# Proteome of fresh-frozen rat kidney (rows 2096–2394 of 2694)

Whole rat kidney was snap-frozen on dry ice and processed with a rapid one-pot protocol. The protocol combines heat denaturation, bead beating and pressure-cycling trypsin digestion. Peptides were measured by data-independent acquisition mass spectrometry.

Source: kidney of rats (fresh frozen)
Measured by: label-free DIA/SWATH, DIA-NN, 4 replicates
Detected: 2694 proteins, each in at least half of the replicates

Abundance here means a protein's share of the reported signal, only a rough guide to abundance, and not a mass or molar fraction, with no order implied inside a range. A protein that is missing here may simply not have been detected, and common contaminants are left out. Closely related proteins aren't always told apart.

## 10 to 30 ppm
Abca2 (ATP-binding cassette sub-family A member 2) [Q9ESR9]; Abcb11 (Bile salt export pump) [O70127]; Abcc2 (ATP-binding cassette sub-family C member 2) [Q63120]; Abcf3 (ATP-binding cassette sub-family F member 3) [Q66H39]; Acbd3 (Golgi resident protein GCP60) [Q7TNY6]; Ace (Angiotensin-converting enzyme) [P47820]; Acox2 (Peroxisomal acyl-coenzyme A oxidase 2) [P97562]; Acsl3 (Fatty acid CoA ligase Acsl3) [Q63151]; Actl6b (Actin-like protein 6B) [P86173]; Adgrg1 (Adhesion G-protein coupled receptor G1) [Q8K3V3]; Afg1l (AFG1-like ATPase) [Q32PX9]; Akap12 (A-kinase anchor protein 12) [Q5QD51]; Aoc3 (Amine oxidase [copper-containing] 3) [O08590]; Araf (Serine/threonine-protein kinase A-Raf) [P14056]; Arrb1 (Beta-arrestin-1) [P29066]; Asap1 (Arf-GAP with SH3 domain, ANK repeat and PH domain-containing protein 1) [Q1AAU6]; Atl3 (Atlastin-3) [Q0ZHH6]; Babam2 (BRISC and BRCA1-A complex member 2) [Q6P7Q1]; Bag5 (BAG family molecular chaperone regulator 5) [Q5QJC9].
Bcan (Brevican core protein) [P55068]; Bnip1 (Vesicle transport protein SEC20) [Q8VHI8]; Bpnt2 (Golgi-resident adenosine 3',5'-bisphosphate 3'-phosphatase) [D4AD37]; Brcc3 (Lys-63-specific deubiquitinase BRCC36) [B2RYM5]; Bst2 (Bone marrow stromal antigen 2) [Q811A2]; Bud31 (Protein BUD31 homolog) [O70454]; Bzw2 (eIF5-mimic protein 1) [Q9WTT7]; Cavin3 (Caveolae-associated protein 3) [Q9Z1H9]; Ccdc91 (Coiled-coil domain-containing protein 91) [Q6AY97]; Cd48 (CD48 antigen) [P10252]; Cd74 (H-2 class II histocompatibility antigen gamma chain) [P10247]; Cd82 (CD82 antigen) [O70352]; Cdh6 (Cadherin-6) [P55280]; Clip1 (CAP-Gly domain-containing linker protein 1) [Q9JK25]; Clns1a (Methylosome subunit pICln) [Q04753]; Cog7 (Conserved oligomeric Golgi complex subunit 7) [Q3T1G7]; Cpb2 (Carboxypeptidase B2) [Q9EQV9]; Cpd (Carboxypeptidase D) [Q9JHW1]; Ctbp2 (C-terminal-binding protein 2) [Q9EQH5].
Cxadr (Coxsackievirus and adenovirus receptor homolog) [Q9R066]; Cyp4f1 (Cytochrome P450 4F1) [P33274]; Dcakd (Dephospho-CoA kinase domain-containing protein) [Q6AY55]; Dhrs7b (Dehydrogenase/reductase SDR family member 7B) [Q5RJY4]; Dnajc10 (DnaJ homolog subfamily C member 10) [Q498R3]; Dnajc5 (DnaJ homolog subfamily C member 5) [P60905]; Dnase1 (Deoxyribonuclease-1) [P21704]; Drap1 (Dr1-associated corepressor) [A0JPP1]; Edc4 (Enhancer of mRNA-decapping protein 4) [Q3ZAV8]; Eif2ak2 (Interferon-induced, double-stranded RNA-activated protein kinase) [Q63184]; Eif2b1 (Translation initiation factor eIF2B subunit alpha) [Q64270]; Eif2b2 (Translation initiation factor eIF2B subunit beta) [Q62818]; Eif2b4 (Translation initiation factor eIF2B subunit delta) [Q63186]; Elp1 (Elongator complex protein 1) [Q8VHU4]; Eml1 (Echinoderm microtubule-associated protein-like 1) [Q4V8C3]; Enoph1 (Enolase-phosphatase E1) [Q5PPH0]; Epb41l5 (Band 4.1-like protein 5) [Q5FVG2]; Erc1/Erc2 (ELKS/Rab6-interacting/CAST family member 1) [Q811U3]; Exoc6 (Exocyst complex component 6) [O54923].
F10 (Coagulation factor X) [Q63207]; Gabarapl2 (Gamma-aminobutyric acid receptor-associated protein-like 2) [P60522]; Galns (N-acetylgalactosamine-6-sulfatase) [Q32KJ6]; Gfer (FAD-linked sulfhydryl oxidase ALR) [Q63042]; Gfpt1 (Glutamine--fructose-6-phosphate aminotransferase [isomerizing] 1) [P82808]; Glrx2 (Glutaredoxin-2, mitochondrial) [Q6AXW1]; Golga2 (Golgin subfamily A member 2) [Q62839]; Golga4 (Golgin subfamily A member 4) [Q5U4E6]; Golph3 (Golgi phosphoprotein 3) [Q9ERE4]; Gpam (Glycerol-3-phosphate acyltransferase 1, mitochondrial) [P97564]; Gtpbp3 (5-taurinomethyluridine-[tRNA] synthase subunit GTPB3, mitochondrial) [Q5PQQ1]; Gys1 (Glycogen [starch] synthase, muscle) [A2RRU1]; Habp4 (Intracellular hyaluronan-binding protein 4) [A1L1K8]; Hax1 (HCLS1-associated protein X-1) [Q7TSE9]; Hdgfl2 (Hepatoma-derived growth factor-related protein 2) [Q925G1]; Hmga1 (High mobility group protein HMG-I/HMG-Y) [Q8K585]; Hspa13 (Heat shock 70 kDa protein 13) [O35162]; Hspa14 (Heat shock 70 kDa protein 14) [Q6AYB4]; Hspbp1 (Hsp70-binding protein 1) [Q6IMX7].
Htt (Huntingtin) [P51111]; Ier3ip1 (Immediate early response 3-interacting protein 1) [P85007]; Itm2b (Integral membrane protein 2B) [Q5XIE8]; Itsn1 (Intersectin-1) [Q9WVE9]; Kcnj10 (ATP-sensitive inward rectifier potassium channel 10) [P49655]; Kif1b (Kinesin-like protein KIF1B) [O88658]; Kif22 (Kinesin-like protein KIF22) [Q5I0E8]; Klc1 (Kinesin light chain 1) [P37285]; Lcmt1 (Leucine carboxyl methyltransferase 1) [Q6P4Z6]; Lipa (Lysosomal acid lipase/cholesteryl ester hydrolase) [Q64194]; Lrrc8a (Volume-regulated anion channel subunit LRRC8A) [Q4V8I7]; Lrrc8d (Volume-regulated anion channel subunit LRRC8D) [Q5U308]; Lyn (Tyrosine-protein kinase Lyn) [Q07014]; Map1s (Microtubule-associated protein 1S) [P0C5W1]; Map2 (Microtubule-associated protein 2) [P15146]; Mapk14 (Mitogen-activated protein kinase 14) [P70618]; Mark2 (Serine/threonine-protein kinase MARK2) [O08679]; Mcam (Cell surface glycoprotein MUC18) [Q9EPF2]; Mff (Mitochondrial fission factor) [Q4KM98].
Mink1 (Misshapen-like kinase 1) [F1LP90]; Mmgt1 (ER membrane protein complex subunit 5) [B5DF51]; Mrpl22 (Large ribosomal subunit protein uL22m) [P0C2C0]; Mrpl41 (Large ribosomal subunit protein mL41) [Q5BJX1]; Mrpl46 (Large ribosomal subunit protein mL46) [Q5RK00]; Mrpl9 (Large ribosomal subunit protein bL9m) [Q641X9]; Mt-nd4 (NADH-ubiquinone oxidoreductase chain 4) [P05508]; Mta1 (Metastasis-associated protein MTA1) [Q62599]; Mtfr1l (Mitochondrial fission regulator 1-like) [Q5XII9]; Mxra8 (Matrix remodeling-associated protein 8) [Q5XI43]; Ndel1 (Nuclear distribution protein nudE-like 1) [Q78PB6]; Nf2 (Merlin) [Q63648]; Nfia (Nuclear factor 1 A-type) [P09414]; Niban1 (Protein Niban 1) [Q9ESN0]; Nob1 (RNA-binding protein NOB1) [Q6VEU1]; Nolc1 (Nucleolar and coiled-body phosphoprotein 1) [P41777]; Nubp1 (Cytosolic Fe-S cluster assembly factor NUBP1) [Q5I0L4]; Nudcd2 (NudC domain-containing protein 2) [Q5M823]; Nudt19 (Acyl-coenzyme A diphosphatase NUDT19) [Q6AYD9].
Nudt4 (Diphosphoinositol polyphosphate phosphohydrolase 2) [Q99MY2]; Nudt9 (ADP-ribose pyrophosphatase, mitochondrial) [Q5XIG0]; Nup54 (Nuclear pore complex protein Nup54) [P70582]; Nxpe4 (NXPE family member 4) [Q5XI89]; Pacs1 (Phosphofurin acidic cluster sorting protein 1) [O88588]; Pank4 (4'-phosphopantetheine phosphatase) [Q923S8]; Pbxip1 (Pre-B-cell leukemia transcription factor-interacting protein 1) [A2VD12]; Pdk1 ([Pyruvate dehydrogenase (acetyl-transferring)] kinase isozyme 1, mitochondrial) [Q63065]; Pdlim2 (PDZ and LIM domain protein 2) [Q6AYD6]; Pds5a (Sister chromatid cohesion protein PDS5 homolog A) [A4L9P7]; Pelo (Protein pelota homolog) [Q5XIP1]; Pex5 (Peroxisomal targeting signal 1 receptor) [Q2M2R8]; Phkg1 (Phosphorylase b kinase gamma catalytic chain, skeletal muscle/heart isoform) [P13286]; Phyhipl (Phytanoyl-CoA hydroxylase-interacting protein-like) [Q6AYN4]; Pi4k2a (Phosphatidylinositol 4-kinase type 2-alpha) [Q99M64]; Pigs (GPI-anchor transamidase component PIGS) [Q5XI31]; Pik3c3 (Phosphatidylinositol 3-kinase catalytic subunit type 3) [O88763]; Pkn1 (Serine/threonine-protein kinase N1) [Q63433]; Pld3 (5'-3' exonuclease PLD3) [Q5FVH2].
Ppig (Peptidyl-prolyl cis-trans isomerase G) [O55035]; Ppm1h (Protein phosphatase 1H) [Q5M821]; Ppp2r2a/Ppp2r2d (Serine/threonine-protein phosphatase 2A 55 kDa regulatory subunit B alpha isoform) [P36876]; Ppp2r5b (Serine/threonine-protein phosphatase 2A 56 kDa regulatory subunit beta isoform) [Q80W83]; Ppp4c (Serine/threonine-protein phosphatase 4 catalytic subunit) [Q5BJ92]; Ppp6c (Serine/threonine-protein phosphatase 6 catalytic subunit) [Q64620]; Prkaa2 (5'-AMP-activated protein kinase catalytic subunit alpha-2) [Q09137]; Prkab1 (5'-AMP-activated protein kinase subunit beta-1) [P80386]; Prkce (Protein kinase C epsilon type) [P09216]; Prkci (Protein kinase C iota type) [F1M7Y5]; Prp4k (Serine/threonine-protein kinase PRP4 homolog) [Q5RKH1]; Psmb10 (Proteasome subunit beta type-10) [Q4KM35]; Psmb8 (Proteasome subunit beta type-8) [P28064]; Q00728 (Histone H2A type 4); Qrsl1 (Glutamyl-tRNA(Gln) amidotransferase subunit A, mitochondrial) [Q5FWT5]; Rab4b (Ras-related protein Rab-4B) [P51146]; Rabac1 (Prenylated Rab acceptor protein 1) [O35394]; Ralgapb (Ral GTPase-activating protein subunit beta) [P86410]; Raver1 (Ribonucleoprotein PTB-binding 1) [Q5XI28].
Rbm4b (RNA-binding protein 4B) [Q64LC9]; Reg3b (Regenerating islet-derived protein 3-beta) [P25031]; Rer1 (Protein RER1) [Q498C8]; Rock1 (Rho-associated protein kinase 1) [Q63644]; Ryr2 (Ryanodine receptor 2) [B0LPN4]; Sdhaf2 (Succinate dehydrogenase assembly factor 2, mitochondrial) [Q5RJQ7]; Sec11a (Signal peptidase complex catalytic subunit SEC11A) [P42667]; Septin12 (Septin-12) [Q4V8G5]; Setd3 (Actin-histidine N-methyltransferase) [G3V6U9]; Sgk2 (Serine/threonine-protein kinase Sgk2) [Q8R4U9]; Sgpp1 (Sphingosine-1-phosphate phosphatase 1) [Q99P55]; Sh3gl2 (Endophilin-A1) [O35179]; Shank3 (SH3 and multiple ankyrin repeat domains protein 3) [Q9JLU4]; Shroom2 (Protein Shroom2) [Q7TP36]; Shtn1 (Shootin-1) [A0MZ67]; Sil1 (Nucleotide exchange factor SIL1) [Q6P6S4]; Sirt5 (NAD-dependent protein deacylase sirtuin-5, mitochondrial) [Q68FX9]; Slc12a5 (Solute carrier family 12 member 5) [Q63633]; Slc15a1 (Solute carrier family 15 member 1) [P51574].
Slc25a30 (Kidney mitochondrial carrier protein 1) [Q5PQM9]; Slc25a51 (Mitochondrial nicotinamide adenine dinucleotide transporter SLC25A51) [Q52KK3]; Slc27a1 (Long-chain fatty acid transport protein 1) [P97849]; Slc44a1 (Choline transporter-like protein 1) [Q8VII6]; Slc4a3 (Anion exchange protein 3) [P23348]; Slc6a13 (Sodium- and chloride-dependent GABA transporter 2) [P31646]; Slc9a1 (Sodium/hydrogen exchanger 1) [P26431]; Slc9a3 (Sodium/hydrogen exchanger 3) [P26433]; Slmap (Sarcolemmal membrane-associated protein) [P0C219]; Smc3 (Structural maintenance of chromosomes protein 3) [P97690]; Snap29 (Synaptosomal-associated protein 29) [Q9Z2P6]; Snf8 (Vacuolar-sorting protein SNF8) [Q5RK19]; Srcin1 (SRC kinase signaling inhibitor 1) [Q9QXY2]; Srr (Serine racemase) [Q76EQ0]; Stambp (STAM-binding protein) [Q8R424]; Stat3 (Signal transducer and activator of transcription 3) [P52631]; Stat5b (Signal transducer and activator of transcription 5B) [P52632]; Stim1 (Stromal interaction molecule 1) [P84903]; Stx5 (Syntaxin-5) [Q08851].
Synj1 (Synaptojanin-1) [Q62910]; Tax1bp1 (Tax1-binding protein 1 homolog) [Q66HA4]; Tes (Testin) [Q2LAP6]; Thbs4 (Thrombospondin-4) [P49744]; Tmem135 (Transmembrane protein 135) [Q5U4F4]; Tmem214 (Transmembrane protein 214) [A1L1L2]; Tmem43 (Transmembrane protein 43) [Q5XIP9]; Tomm34 (Mitochondrial import receptor subunit TOM34) [Q3KRD5]; Tprn (Taperin) [Q5XHX2]; Trappc2l (Trafficking protein particle complex subunit 2-like protein) [B2RYU6]; Trip12 (E3 ubiquitin-protein ligase TRIP12) [F1LP64]; Trmt10c (tRNA methyltransferase 10 homolog C) [Q5U2R4]; Ttc19 (Tetratricopeptide repeat protein 19, mitochondrial) [D4A6D7]; Ttc39b (Tetratricopeptide repeat protein 39B) [D3ZC96]; Tubg1 (Tubulin gamma-1 chain) [P83888]; Txndc9 (Thioredoxin domain-containing protein 9) [Q8K581]; U2af1l4 (Splicing factor U2AF 26 kDa subunit) [Q7TP17]; Unc45a (Protein unc-45 homolog A) [Q32PZ3]; Uqcc3 (Ubiquinol-cytochrome-c reductase complex assembly factor 3) [P0CD94].
Vamp2 (Vesicle-associated membrane protein 2) [P63045]; Vamp5 (Vesicle-associated membrane protein 5) [Q9Z2J5]; Vps33b (Vacuolar protein sorting-associated protein 33B) [Q63616]; Vps35l (VPS35 endosomal protein-sorting factor-like) [Q5XI83]; Vps45 (Vacuolar protein sorting-associated protein 45) [O08700]; Vwa1 (von Willebrand factor A domain-containing protein 1) [Q642A6]; Wasf1 (Actin-binding protein WASF1) [Q5BJU7]; Wdr12 (Ribosome biogenesis protein WDR12) [P61480]; Wipi2 (WD repeat domain phosphoinositide-interacting protein 2) [Q6AY57]; Wnk1 (Serine/threonine-protein kinase WNK1) [Q9JIH7]; Yap1 (Transcriptional coactivator YAP1) [Q2EJA0].

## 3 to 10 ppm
Abhd1 (Protein ABHD1) [Q5RK23]; Abhd12 (Lysophosphatidylserine lipase ABHD12) [Q6AYT7]; Abhd6 (Monoacylglycerol lipase ABHD6) [Q5XI64]; Ago2 (Protein argonaute-2) [Q9QZ81]; App (Amyloid-beta precursor protein) [P08592]; Arfgap3 (ADP-ribosylation factor GTPase-activating protein 3) [Q4KLN7]; Arhgap35 (Rho GTPase-activating protein 35) [P81128]; Armt1 (Damage-control phosphatase ARMT1) [Q6AYT5]; Asah2 (Neutral ceramidase) [Q91XT9]; Bag1 (BAG family molecular chaperone regulator 1) [B0K019]; Borcs6 (BLOC-1-related complex subunit 6) [Q66H43]; C8b (Complement component C8 beta chain) [P55314]; Camk2g (Calcium/calmodulin-dependent protein kinase type II subunit gamma) [P11730]; Cd151 (CD151 antigen) [Q9QZA6]; Cdk18 (Cyclin-dependent kinase 18) [O35832]; Chchd4 (Mitochondrial intermembrane space import and assembly protein 40) [Q5BJN5]; Col2a1 (Collagen alpha-1(II) chain) [P05539]; Commd5 (COMM domain-containing protein 5) [Q9ERR2]; Coq8b (Atypical kinase COQ8B, mitochondrial) [Q6AY19]; Cpne9 (Copine-9) [Q5BJS7]; Creb1 (Cyclic AMP-responsive element-binding protein 1) [P15337].
Csnk1d (Casein kinase I isoform delta) [Q06486]; Dad1 (Dolichyl-diphosphooligosaccharide--protein glycosyltransferase subunit DAD1) [P61805]; Dlgap3 (Disks large-associated protein 3) [P97838]; Dynlt1 (Dynein light chain Tctex-type 1) [Q9Z336]; Eipr1 (EARP and GARP complex-interacting protein 1) [Q5PPK9]; Elac2 (Zinc phosphodiesterase ELAC protein 2) [Q8CGS5]; Elp2 (Elongator complex protein 2) [Q496Z0]; Fip1l1 (Pre-mRNA 3'-end-processing factor FIP1) [Q5U317]; Gmpr (GMP reductase 1) [Q9Z244]; Gtf2a1 (Transcription initiation factor IIA subunit 1) [O08949]; Homer1 (Homer protein homolog 1) [Q9Z214]; Kif3c (Kinesin-like protein KIF3C) [O55165]; Lrrfip1 (Leucine-rich repeat flightless-interacting protein 1) [Q66HF9]; Lrrfip2 (Leucine-rich repeat flightless-interacting protein 2) [Q4V7E8]; Mfn1 (Mitofusin-1) [Q8R4Z9]; Mrpl14 (Large ribosomal subunit protein uL14m) [Q7M0E7]; Mrpl23 (Large ribosomal subunit protein uL23m) [Q63750]; Mvd (Diphosphomevalonate decarboxylase) [Q62967]; Myo5b/Myo5a (Unconventional myosin-Vb) [P70569]; Nadsyn1 (Glutamine-dependent NAD(+) synthetase) [Q812E8]; Nceh1 (Neutral cholesterol ester hydrolase 1) [B2GV54].
Nsdhl (Sterol-4-alpha-carboxylate 3-dehydrogenase, decarboxylating) [Q5PPL3]; Nudt3 (Diphosphoinositol polyphosphate phosphohydrolase 1) [Q566C7]; Nup35 (Nucleoporin NUP35) [Q68FY1]; Nup50 (Nuclear pore complex protein Nup50) [O08587]; Nup98 (Nuclear pore complex protein Nup98-Nup96) [P49793]; P4ha1 (Prolyl 4-hydroxylase subunit alpha-1) [P54001]; Pdpk1 (3-phosphoinositide-dependent protein kinase 1) [O55173]; Pfkfb2 (6-phosphofructo-2-kinase/fructose-2,6-bisphosphatase 2) [Q9JJH5]; Pla2g6 (85/88 kDa calcium-independent phospholipase A2) [P97570]; Plcg1 (1-phosphatidylinositol 4,5-bisphosphate phosphodiesterase gamma-1) [P10686]; Ppp1r9a (Neurabin-1) [O35867]; Pqbp1 (Polyglutamine-binding protein 1) [Q6PCT5]; Prkacb (cAMP-dependent protein kinase catalytic subunit beta) [P68182]; Psip1 (PC4 and SFRS1-interacting protein) [Q812D1]; Ptk2b (Protein-tyrosine kinase 2-beta) [P70600]; Rasa1 (Ras GTPase-activating protein 1) [P50904]; Rbm10 (RNA-binding protein 10) [P70501]; Rbm3 (RNA-binding protein 3) [Q925G0]; Rnmt (mRNA cap guanine-N(7) methyltransferase) [Q5U2U7]; Septin3 (Neuronal-specific septin-3) [Q9WU34]; Sf3b4 (Splicing factor 3B subunit 4) [Q6AYL5].
Slc25a46 (Mitochondrial outer membrane protein SLC25A46) [Q5EB62]; Slc30a1 (Proton-coupled zinc antiporter SLC30A1) [Q62720]; Sod3 (Extracellular superoxide dismutase [Cu-Zn]) [Q08420]; Srgap2 (SLIT-ROBO Rho GTPase-activating protein 2) [D4A208]; Srsf9 (Serine/arginine-rich splicing factor 9) [Q5PPI1]; Ssu72 (RNA polymerase II subunit A C-terminal domain phosphatase SSU72) [Q4KLK9]; Strn3 (Striatin-3) [P58405]; Stx17 (Syntaxin-17) [Q9Z158]; Stx6 (Syntaxin-6) [Q63635]; Syngr1 (Synaptogyrin-1) [Q62876]; Tbl3 (Transducin beta-like protein 3) [Q5U2W5]; Tfrc (Transferrin receptor protein 1) [Q99376]; Txndc15 (Thioredoxin domain-containing protein 15) [Q5BJT4]; Vgf (Neurosecretory protein VGF) [P20156]; Vipas39 (Spermatogenesis-defective protein 39 homolog) [Q5PQN6]; Wbp11 (WW domain-binding protein 11) [Q5PQQ2].